Polysaccharide biosynthesis domain-containing protein (PBDC1), Gallus gallus

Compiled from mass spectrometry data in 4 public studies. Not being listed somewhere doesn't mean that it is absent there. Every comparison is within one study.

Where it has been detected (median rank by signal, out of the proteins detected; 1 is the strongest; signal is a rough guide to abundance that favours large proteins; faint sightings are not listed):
* embryonic fibroblasts — #1400 of 2300 (1 study)
* brain — #2300 of 6300 (1 study)
* DT40 cells — #2100 of 4100 (1 study)
* liver — #3200 of 5300 (1 study)